CUGBP Elav-like family member 2 (celf2), Danio rerio [Q6P0B1]

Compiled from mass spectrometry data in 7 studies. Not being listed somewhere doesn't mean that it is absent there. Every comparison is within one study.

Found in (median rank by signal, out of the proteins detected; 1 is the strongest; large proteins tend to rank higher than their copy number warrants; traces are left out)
  retina — no. 170 of 1300 (1 study)
  brain — no. 380 of 800 (1 study)
  embryo — no. 1500 of 7700 (1 study)
  larva — no. 1300 of 3700 (2 studies, 610 to 1900)
  PAC2 cells — no. 2300 of 6400 (1 study)
  larval trunk — no. 2400 of 5700 (1 study)

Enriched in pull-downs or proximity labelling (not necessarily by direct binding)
  BONCAT (DBCO-agarose click) pull-downs from whole zebrafish larvae | AHA-labeled (4 mM, 48 h) vs unlabeled control | 8x (n=3)